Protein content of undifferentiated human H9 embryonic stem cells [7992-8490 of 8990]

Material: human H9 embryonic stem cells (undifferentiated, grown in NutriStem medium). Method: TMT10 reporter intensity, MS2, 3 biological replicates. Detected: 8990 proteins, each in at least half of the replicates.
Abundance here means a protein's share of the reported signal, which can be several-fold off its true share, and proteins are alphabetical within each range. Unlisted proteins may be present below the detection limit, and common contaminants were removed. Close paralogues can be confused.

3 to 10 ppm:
Gene name	Description
A0A1W2PRW1	
ABCD4	Lysosomal cobalamin transporter ABCD4
ABLIM3	Actin-binding LIM protein 3
ACTMAP	Actin maturation protease
ADA2	Adenosine deaminase 2
ADAMTS12	A disintegrin and metalloproteinase with thrombospondin motifs 12
ADCK5	Uncharacterized aarF domain-containing protein kinase 5
ADGRA3	Adhesion G protein-coupled receptor A3
ADPRH	ADP-ribosylhydrolase ARH1
AFAP1L2	Actin filament-associated protein 1-like 2
AHR	Aryl hydrocarbon receptor
AMD1	S-adenosylmethionine decarboxylase proenzyme
ANKRD13C	Ankyrin repeat domain-containing protein 13C
ANKRD44	Serine/threonine-protein phosphatase 6 regulatory ankyrin repeat subunit B
ANKS3	Ankyrin repeat and SAM domain-containing protein 3
AP4M1	AP-4 complex subunit mu-1
APBA2	Amyloid-beta A4 precursor protein-binding family A member 2
APOBEC3B	DNA dC->dU-editing enzyme APOBEC-3B
ARHGAP11A	Rho GTPase-activating protein 11A
ARHGAP22	Rho GTPase-activating protein 22
ARHGAP24	Rho GTPase-activating protein 24
ARHGDIB	Rho GDP-dissociation inhibitor 2
ARHGEF6	Rho guanine nucleotide exchange factor 6
ARL10	ADP-ribosylation factor-like protein 10
ARL13B	ADP-ribosylation factor-like protein 13B
ARMCX5	Armadillo repeat-containing X-linked protein 5
ASB1	Ankyrin repeat and SOCS box protein 1
ASTN1	Astrotactin-1
ASTN2	Astrotactin-2
ASXL2	Putative Polycomb group protein ASXL2
ATP2A3	Sarcoplasmic/endoplasmic reticulum calcium ATPase 3
ATP6V1B1	V-type proton ATPase subunit B, kidney isoform
BACH2	Transcription regulator protein BACH2
BBS5	BBSome complex member BBS5
BET1	BET1 homolog
BNIP3L	BCL2/adenovirus E1B 19 kDa protein-interacting protein 3-like
BTBD17	BTB/POZ domain-containing protein 17
BTD	Biotinidase
BTN2A1	Butyrophilin subfamily 2 member A1
C1orf21	Uncharacterized protein C1orf21
C6orf47	Uncharacterized protein C6orf47
CAB39L	Calcium-binding protein 39-like
CASP8	Caspase-8
CASP9	Caspase-9
CAV2	Caveolin-2
CBR4	3-oxoacyl-[acyl-carrier-protein] reductase
CCBE1	Collagen and calcium-binding EGF domain-containing protein 1
CCDC106	Coiled-coil domain-containing protein 106
CCDC117	Coiled-coil domain-containing protein 117
CCDC92	Coiled-coil domain-containing protein 92
CCM2	Cerebral cavernous malformations 2 protein
CCND2	G1/S-specific cyclin-D2
CDH4	Cadherin-4
CDKL5	Cyclin-dependent kinase-like 5
CELSR3	Cadherin EGF LAG seven-pass G-type receptor 3
CENPT	Centromere protein T
CENPVL3/CENPVL2/CENPVL1	Centromere protein V-like protein 3
CEP63	Centrosomal protein of 63 kDa
CEP83	Centrosomal protein of 83 kDa
CES2	Cocaine esterase
CHST10	Carbohydrate sulfotransferase 10
CIBAR1	CBY1-interacting BAR domain-containing protein 1
CILP	Cartilage intermediate layer protein 1
CLK1	Dual specificity protein kinase CLK1
CLN3	Battenin
CLTCL1	Clathrin heavy chain 2
CNTN6	Contactin-6
CNTNAP3/CNTNAP3B	Contactin-associated protein-like 3
COL8A1	Collagen alpha-1(VIII) chain
COL9A3	Collagen alpha-3(IX) chain
COMP	Cartilage oligomeric matrix protein
CPM	Carboxypeptidase M
CREB3L4	Cyclic AMP-responsive element-binding protein 3-like protein 4
CRTC2	CREB-regulated transcription coactivator 2
CRYAA	Alpha-crystallin A chain
CRYBB3	Beta-crystallin B3
CTDSP1	Carboxy-terminal domain RNA polymerase II polypeptide A small phosphatase 1
CTSK	Cathepsin K
CYGB	Cytoglobin
CYP7B1	Cytochrome P450 7B1
DAB1	Disabled homolog 1
DAPL1	Death-associated protein-like 1
DBNDD1	Dysbindin domain-containing protein 1
DENND4A	C-myc promoter-binding protein
DGAT1	Diacylglycerol O-acyltransferase 1
DNAAF9	Dynein axonemal assembly factor 9
DNAJB9	DnaJ homolog subfamily B member 9
DNAJC18	DnaJ homolog subfamily C member 18
DNAJC6	Auxilin
DOT1L	Histone-lysine N-methyltransferase, H3 lysine-79 specific
DTWD2	tRNA-uridine aminocarboxypropyltransferase 2
DTX2	Probable E3 ubiquitin-protein ligase DTX2
DUSP16	Dual specificity protein phosphatase 16
DXO	Decapping and exoribonuclease protein
E2F6	Transcription factor E2F6
ECHDC3	Enoyl-CoA hydratase domain-containing protein 3, mitochondrial
EIF4E3	Eukaryotic translation initiation factor 4E type 3
ELL2	RNA polymerase II elongation factor ELL2
EMB	Embigin
ENTPD4	Ectonucleoside triphosphate diphosphohydrolase 4
ENTPD6	Ectonucleoside triphosphate diphosphohydrolase 6
EPHB3	Ephrin type-B receptor 3
ETS1	Protein C-ets-1
ETV6	Transcription factor ETV6
FAIM	Fas apoptotic inhibitory molecule 1
FASTKD1	FAST kinase domain-containing protein 1, mitochondrial
FBXW8	F-box/WD repeat-containing protein 8
FCSK	L-fucose kinase
FOXG1	Forkhead box protein G1
FOXJ2	Forkhead box protein J2
FOXO4	Forkhead box protein O4
FRMD5	FERM domain-containing protein 5
FRMD8	FERM domain-containing protein 8
FSBP	Fibrinogen silencer-binding protein
FYN	Tyrosine-protein kinase Fyn
FZD5	Frizzled-5
GABPB2	GA-binding protein subunit beta-2
GALNT11	Polypeptide N-acetylgalactosaminyltransferase 11
GAS2L1	GAS2-like protein 1
GATA2	Endothelial transcription factor GATA-2
GKAP1	G kinase-anchoring protein 1
GMPR	GMP reductase 1
GNG3	Guanine nucleotide-binding protein G(I)/G(S)/G(O) subunit gamma-3
GPN3	GPN-loop GTPase 3
GPR143	G-protein coupled receptor 143
GPSM2	G-protein-signaling modulator 2
H7C0C1	ATP synthase peripheral stalk subunit OSCP, mitochondrial
HACD1	Very-long-chain (3R)-3-hydroxyacyl-CoA dehydratase 1
HCLS1	Hematopoietic lineage cell-specific protein
HDAC10	Polyamine deacetylase HDAC10
HECW1	E3 ubiquitin-protein ligase HECW1
HELB	DNA helicase B
HGSNAT	Heparan-alpha-glucosaminide N-acetyltransferase
HID1	Protein HID1
HLA-B	HLA class I histocompatibility antigen, B alpha chain
HMBOX1	Homeobox-containing protein 1
HPD	4-hydroxyphenylpyruvate dioxygenase
HS6ST1	Heparan-sulfate 6-O-sulfotransferase 1
HSCB	Iron-sulfur cluster co-chaperone protein HscB
HSPBAP1	HSPB1-associated protein 1
HYI	Putative hydroxypyruvate isomerase
ID4	DNA-binding protein inhibitor ID-4
IFT46	Intraflagellar transport protein 46 homolog
IGF2	Insulin-like growth factor 2
IGFBPL1	Insulin-like growth factor-binding protein-like 1
ING2	Inhibitor of growth protein 2
ING3	Inhibitor of growth protein 3
INO80D	INO80 complex subunit D
INPP1	Inositol polyphosphate 1-phosphatase
INPP4B	Inositol polyphosphate 4-phosphatase type II
IP6K2	Inositol hexakisphosphate kinase 2
IRS4	Insulin receptor substrate 4
JPH4	Junctophilin-4
JRK	Jerky protein homolog
JRKL	Jerky protein homolog-like
KCTD1	BTB/POZ domain-containing protein KCTD1
KCTD6	BTB/POZ domain-containing protein KCTD6
KDM4C	Lysine-specific demethylase 4C
KIAA1549	UPF0606 protein KIAA1549
KLF3	Krueppel-like factor 3
KLHDC7A	Kelch domain-containing protein 7A
KLKB1	Plasma kallikrein
KXD1	KxDL motif-containing protein 1
LAMA2	Laminin subunit alpha-2
LENG9	Leukocyte receptor cluster member 9
LFNG	Beta-1,3-N-acetylglucosaminyltransferase lunatic fringe
LIPT2	Octanoyl-[acyl-carrier-protein]:protein N-octanoyltransferase LIPT2, mitochondrial
LMBR1	Limb region 1 protein homolog
LRRC17	Leucine-rich repeat-containing protein 17
LRRC20	Leucine-rich repeat-containing protein 20
LRRC49	Leucine-rich repeat-containing protein 49
LRRC8B	Volume-regulated anion channel subunit LRRC8B
LYSMD2	LysM and putative peptidoglycan-binding domain-containing protein 2
MAN1C1	Mannosyl-oligosaccharide 1,2-alpha-mannosidase IC
MAOB	Amine oxidase [flavin-containing] B
MAP6	Microtubule-associated protein 6
MAPK6	Mitogen-activated protein kinase 6
MAPKBP1	Mitogen-activated protein kinase-binding protein 1
MAPT	Microtubule-associated protein tau
MBNL2	Muscleblind-like protein 2
MBTPS1	Membrane-bound transcription factor site-1 protease
MBTPS2	Membrane-bound transcription factor site-2 protease
MCRIP2	MAPK regulated corepressor interacting protein 2
MCTS2	Malignant T-cell-amplified sequence 2
MDM1	Nuclear protein MDM1
MED19	Mediator of RNA polymerase II transcription subunit 19
MEIS1	Homeobox protein Meis1
MERTK	Tyrosine-protein kinase Mer
MIDEAS	Mitotic deacetylase-associated SANT domain protein
MIEF2	Mitochondrial dynamics protein MID49
MINDY2	Ubiquitin carboxyl-terminal hydrolase MINDY-2
MKNK2	MAP kinase-interacting serine/threonine-protein kinase 2
MLH3	DNA mismatch repair protein Mlh3
MLLT3	Protein AF-9
MLXIP	MLX-interacting protein
MRPL34	Large ribosomal subunit protein bL34m
MT-ND4	NADH-ubiquinone oxidoreductase chain 4
MT1H	Metallothionein-1H
MTFP1	Mitochondrial fission process protein 1
NACC2	Nucleus accumbens-associated protein 2
NAGPA	N-acetylglucosamine-1-phosphodiester alpha-N-acetylglucosaminidase
NANOG/NANOGP1/NANOGP8	Homeobox protein NANOG
NATD1	Protein NATD1
NCCRP1	F-box only protein 50
NECAB2	N-terminal EF-hand calcium-binding protein 2
NFIX	Nuclear factor 1 X-type
NFKBIE	NF-kappa-B inhibitor epsilon
NOCT	Nocturnin
NOG	Noggin
NOL4L	Nucleolar protein 4-like
NPRL3	GATOR1 complex protein NPRL3
NRSN2	Neurensin-2
NTAQ1	Protein N-terminal glutamine amidohydrolase
NUDT14	Uridine diphosphate glucose pyrophosphatase NUDT14
NXPE3	NXPE family member 3
OAF	Out at first protein homolog
ODAD4	Outer dynein arm-docking complex subunit 4
ORMDL3	ORM1-like protein 3
OSMR	Oncostatin-M-specific receptor subunit beta
OXTR	Oxytocin receptor
PABIR1	PPP2R1A-PPP2R2A-interacting phosphatase regulator 1
PACRGL	PACRG-like protein
PANK3	Pantothenate kinase 3
PARP12	Protein mono-ADP-ribosyltransferase PARP12
PCDH19	Protocadherin-19
PCDHA11/PCDHA12/PCDHA1/…	Protocadherin alpha-11
PCDHGB5	Protocadherin gamma-B5
PCP4L1	Purkinje cell protein 4-like protein 1
PDE6B	Rod cGMP-specific 3',5'-cyclic phosphodiesterase subunit beta
PDGFRA	Platelet-derived growth factor receptor alpha
PDP2	[Pyruvate dehydrogenase [acetyl-transferring]]-phosphatase 2, mitochondrial
PEX7	Peroxisomal targeting signal 2 receptor
PGLYRP2	N-acetylmuramoyl-L-alanine amidase
PIGB	GPI alpha-1,2-mannosyltransferase 3
PIM2	Serine/threonine-protein kinase pim-2
PLAAT3	Phospholipase A and acyltransferase 3
PLEK2	Pleckstrin-2
PLEKHJ1	Pleckstrin homology domain-containing family J member 1
PLPPR3	Phospholipid phosphatase-related protein type 3
PNMA8B	Paraneoplastic antigen-like protein 8B
PNPLA8	Calcium-independent phospholipase A2-gamma
POLQ	DNA polymerase theta
POLR1H	DNA-directed RNA polymerase I subunit RPA12
POM121	Nuclear envelope pore membrane protein POM 121
PPDPF	Pancreatic progenitor cell differentiation and proliferation factor
PPIC	Peptidyl-prolyl cis-trans isomerase C
PPP1R14C	Protein phosphatase 1 regulatory subunit 14C
PPRC1	Peroxisome proliferator-activated receptor gamma coactivator-related protein 1
PPTC7	Protein phosphatase PTC7 homolog
PRKCH	Protein kinase C eta type
PRMT2	Protein arginine N-methyltransferase 2
PROSER3	Proline and serine rich 3
PRR5-ARHGAP8	PRR5-ARHGAP8 readthrough
PRRX2	Paired mesoderm homeobox protein 2
PSMB10	Proteasome subunit beta type-10
PSMB9	Proteasome subunit beta type-9
PTS	6-pyruvoyl tetrahydrobiopterin synthase
PYGO1	Pygopus homolog 1
R3HDM2	R3H domain-containing protein 2
RAB20	Ras-related protein Rab-20
RAB40C/RAB40B	Ras-related protein Rab-40C
RARG	Retinoic acid receptor gamma
RASSF8	Ras association domain-containing protein 8
RBMS2	RNA-binding motif, single-stranded-interacting protein 2
RELN	Reelin
RENBP	N-acylglucosamine 2-epimerase
RFTN2	Raftlin-2
RHOBTB3	Rho-related BTB domain-containing protein 3
RNF135	E3 ubiquitin-protein ligase RNF135
RNF145	RING finger protein 145
RNF146	E3 ubiquitin-protein ligase RNF146
RPP25L	Ribonuclease P protein subunit p25-like protein
RPS6KA2	Ribosomal protein S6 kinase alpha-2
RPS6KA5	Ribosomal protein S6 kinase alpha-5
RSPRY1	RING finger and SPRY domain-containing protein 1
RTN4R	Reticulon-4 receptor
RWDD4	RWD domain-containing protein 4
S100A3	Protein S100-A3
S100PBP	S100P-binding protein
SAMD11	Sterile alpha motif domain-containing protein 11
SARG	Specifically androgen-regulated gene protein
SCAND1	SCAN domain-containing protein 1
SCARB1	Scavenger receptor class B member 1
SCYL3	Protein-associating with the carboxyl-terminal domain of ezrin
SDC3	Syndecan-3
SDK1	Protein sidekick-1
SECISBP2L	Selenocysteine insertion sequence-binding protein 2-like
SELENOM	Selenoprotein M
SEMA3F	Semaphorin-3F
SERAC1	Protein SERAC1
SERGEF	Secretion-regulating guanine nucleotide exchange factor
SERPINB7	Serpin B7
SFR1	Swi5-dependent recombination DNA repair protein 1 homolog
SFT2D2	Vesicle transport protein SFT2B
SFXN5	Sideroflexin-5
SGCE	Epsilon-sarcoglycan
SH2B1	SH2B adapter protein 1
SH3GL2	Endophilin-A1
SHF	Src homology 2 domain containing F
SIAE	Sialate O-acetylesterase
SIGLEC16/SIGLEC11	Sialic acid-binding Ig-like lectin 16
SIMC1	SUMO-interacting motif-containing protein 1
SIRT6	NAD-dependent protein deacylase sirtuin-6
SLC16A7	Monocarboxylate transporter 2
SLC25A16	Solute carrier family 25 member 16
SLC25A21	Mitochondrial 2-oxodicarboxylate carrier
SLC25A51/SLC25A52	Mitochondrial nicotinamide adenine dinucleotide transporter SLC25A51
SLC2A12	Solute carrier family 2, facilitated glucose transporter member 12
SLC38A5	Sodium-coupled neutral amino acid transporter 5
SLC4A8/SLC4A10	Electroneutral sodium bicarbonate exchanger 1
SLC6A8	Sodium- and chloride-dependent creatine transporter 1
SLC6A9	Sodium- and chloride-dependent glycine transporter 1
SLC9A6	Sodium/hydrogen exchanger 6
SLF2	SMC5-SMC6 complex localization factor protein 2
SLFN13	Schlafen family member 13
SLX4IP	Protein SLX4IP
SMUG1	Single-strand selective monofunctional uracil DNA glycosylase
SNAPC5	snRNA-activating protein complex subunit 5
SNX13	Sorting nexin-13
SOCS2	Suppressor of cytokine signaling 2
SOCS6	Suppressor of cytokine signaling 6
SOX4	Transcription factor SOX-4
SP110	Sp110 nuclear body protein
SP8/SP9	Transcription factor Sp8
SPATA2L	Spermatogenesis-associated protein 2-like protein
SPATA33	Spermatogenesis-associated protein 33
SPHK1	Sphingosine kinase 1
SPOCK1	Testican-1
SPOP	Speckle-type POZ protein
SRXN1	Sulfiredoxin-1
SSX2IP	Afadin- and alpha-actinin-binding protein
STAMBPL1	AMSH-like protease
STARD3NL	STARD3 N-terminal-like protein
STX1B	Syntaxin-1B
SUPT4H1	Transcription elongation factor SPT4
SUV39H1	Histone-lysine N-methyltransferase SUV39H1
TAF8	Transcription initiation factor TFIID subunit 8
TANC2	Protein TANC2
TARBP1	tRNA (guanosine(18)-2'-O)-methyltransferase TARBP1
TATDN3	Deoxyribonuclease TATDN3
TBC1D22A	TBC1 domain family member 22A
TBC1D25	TBC1 domain family member 25
TBC1D8B	TBC1 domain family member 8B
TBC1D9	TBC1 domain family member 9
TBKBP1	TANK-binding kinase 1-binding protein 1
TBX2	T-box transcription factor TBX2
TCEA2	Transcription elongation factor A protein 2
TCTN2	Tectonic-2
TEK	Angiopoietin-1 receptor
TEX2	Testis-expressed protein 2
TFEB	Transcription factor EB
TFPI	Tissue factor pathway inhibitor
THEM4	Acyl-coenzyme A thioesterase THEM4
TIGD2	Tigger transposable element-derived protein 2
TM2D3	TM2 domain-containing protein 3
TM7SF2	Delta(14)-sterol reductase TM7SF2
TM7SF3	Transmembrane 7 superfamily member 3
TMCO6	Transmembrane and coiled-coil domain-containing protein 6
TMEM132C	Transmembrane protein 132C
TMEM160	Transmembrane protein 160
TMEM168	Transmembrane protein 168
TMEM59	Transmembrane protein 59
TNFRSF12A	Tumor necrosis factor receptor superfamily member 12A
TNK2	Activated CDC42 kinase 1
TRAF4	TNF receptor-associated factor 4
TRAF5	TNF receptor-associated factor 5
TRIM41	E3 ubiquitin-protein ligase TRIM41
TRIM46	Tripartite motif-containing protein 46
TRPV2	Transient receptor potential cation channel subfamily V member 2
TSPYL4	Testis-specific Y-encoded-like protein 4
TTC14	Tetratricopeptide repeat protein 14
TTC8	Tetratricopeptide repeat protein 8
TTL	Tubulin--tyrosine ligase
TUBE1	Tubulin epsilon chain
TUFT1	Tuftelin
TXNRD3	Thioredoxin reductase 3
UBE3B	Ubiquitin-protein ligase E3B
UBL3	Ubiquitin-like protein 3
UBXN2A	UBX domain-containing protein 2A
ULK3	Serine/threonine-protein kinase ULK3
UMAD1	UBAP1-MVB12-associated (UMA)-domain containing protein 1
USP20	Ubiquitin carboxyl-terminal hydrolase 20
USP51	Ubiquitin carboxyl-terminal hydrolase 51
VWF	von Willebrand factor
WDFY2	WD repeat and FYVE domain-containing protein 2
WDR53	WD repeat-containing protein 53
WDR54	WD repeat-containing protein 54
WIPF1	WAS/WASL-interacting protein family member 1
YDJC	Carbohydrate deacetylase
YIPF5	Protein YIPF5
ZBED6	Zinc finger BED domain-containing protein 6
ZBTB17	Zinc finger and BTB domain-containing protein 17
ZBTB2	Zinc finger and BTB domain-containing protein 2
ZBTB9	Zinc finger and BTB domain-containing protein 9
ZCCHC24	Zinc finger CCHC domain-containing protein 24
ZDHHC2	Palmitoyltransferase ZDHHC2
ZDHHC7	Palmitoyltransferase ZDHHC7
ZFAND2B	AN1-type zinc finger protein 2B
ZKSCAN4	Zinc finger protein with KRAB and SCAN domains 4
ZMAT3	Zinc finger matrin-type protein 3
ZMAT4	Zinc finger matrin-type protein 4
ZMIZ2	Zinc finger MIZ domain-containing protein 2
ZNF184	Zinc finger protein 184
ZNF205	Transcriptional repressor RHIT
ZNF268	Zinc finger protein 268
ZNF277	Zinc finger protein 277
ZNF286A	Zinc finger protein 286A
ZNF316	Zinc finger protein 316
ZNF362	Zinc finger protein 362
ZNF385A	Zinc finger protein 385A
ZNF431	Zinc finger protein 431
ZNF513	Zinc finger protein 513
ZNF518B	Zinc finger protein 518B
ZNF652	Zinc finger protein 652
ZNF664	Zinc finger protein 664
ZNF670	Zinc finger protein 670
ZNF7	Zinc finger protein 7
ZNF783	Zinc finger protein 783
ZNF845	Zinc finger protein 845
ZNF865	Zinc finger protein 865
ZNRF1	E3 ubiquitin-protein ligase ZNRF1

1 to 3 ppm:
Symbol	Protein
ABCC10	ATP-binding cassette sub-family C member 10
ADAM23	Disintegrin and metalloproteinase domain-containing protein 23
ADAT2	tRNA-specific adenosine deaminase 2
AJUBA	LIM domain-containing protein ajuba
ANKRD12	Ankyrin repeat domain-containing protein 12
ARPIN	Arpin
AXIN1	Axin-1
BCLAF3	BCLAF1 and THRAP3 family member 3
C8orf82	UPF0598 protein C8orf82
CCDC61	Centrosomal protein CCDC61
CDCA7	Cell division cycle-associated protein 7
CDIN1	CDAN1-interacting nuclease 1
CEP120	Centrosomal protein of 120 kDa
CGRRF1	Cell growth regulator with RING finger domain protein 1
CHST7	Carbohydrate sulfotransferase 7
CLCN5	H(+)/Cl(-) exchange transporter 5
CRAMP1	Protein cramped-like
CTSH	Pro-cathepsin H
DUS4L	tRNA-dihydrouridine(20a/20b) synthase [NAD(P)+]-like
DUSP1	Dual specificity protein phosphatase 1
DUSP7	Dual specificity protein phosphatase 7
EIF2AK1	Eukaryotic translation initiation factor 2-alpha kinase 1
FAM184B	Protein FAM184B
FAM32A	Protein FAM32A
FBRSL1	Fibrosin-1-like protein
FZD6	Frizzled-6
GLCE	D-glucuronyl C5-epimerase
HES1	Transcription factor HES-1
HMX1	Homeobox protein HMX1
IRF9	Interferon regulatory factor 9
JTB	Protein JTB
KALRN	Kalirin
KATNBL1	KATNB1-like protein 1
KCNK5	Potassium channel subfamily K member 5
KDM6B	Lysine-specific demethylase 6B
KNDC1	Kinase non-catalytic C-lobe domain-containing protein 1
KPTN	KICSTOR complex protein kaptin
LIN37	Protein lin-37 homolog
MEGF6	Multiple epidermal growth factor-like domains protein 6
MFSD5	Molybdate-anion transporter
MON1A	Vacuolar fusion protein MON1 homolog A
MTRF1	Peptide chain release factor 1, mitochondrial
NHSL2	NHS-like protein 2
NRK	Nik-related protein kinase
OPHN1	Oligophrenin-1
OPTC	Opticin
PARP16	Protein mono-ADP-ribosyltransferase PARP16
PCGF1	Polycomb group RING finger protein 1
PKNOX2	Homeobox protein PKNOX2
PRDM5	PR domain zinc finger protein 5
PRG4	Proteoglycan 4
PRSS12	Neurotrypsin
PUSL1	tRNA pseudouridine synthase-like 1
RBBP8	DNA endonuclease RBBP8
RNF149	E3 ubiquitin-protein ligase RNF149
RNF8	E3 ubiquitin-protein ligase RNF8
RNFT1	E3 ubiquitin-protein ligase RNFT1
RPP25	Ribonuclease P protein subunit p25
RPS6KA6	Ribosomal protein S6 kinase alpha-6
SH2D5	SH2 domain-containing protein 5
SMYD2	N-lysine methyltransferase SMYD2
SNRNP35	U11/U12 small nuclear ribonucleoprotein 35 kDa protein
SPRY2	Protein sprouty homolog 2
STN1	CST complex subunit STN1
STOX2	Storkhead-box protein 2
TK2	Thymidine kinase 2, mitochondrial
TMEM102	Transmembrane protein 102
TMEM260	Protein O-mannosyl-transferase TMEM260
TPD52	Tumor protein D52
TRNP1	TMF-regulated nuclear protein 1
UNC93B1	Protein unc-93 homolog B1
URM1	Ubiquitin-related modifier 1
ZC3H12A	Endoribonuclease ZC3H12A
ZDHHC18	Palmitoyltransferase ZDHHC18
ZHX1	Zinc fingers and homeoboxes protein 1
ZNF264	Zinc finger protein 264
ZNF280A/ZNF280B	Zinc finger protein 280A
ZNF320	Zinc finger protein 320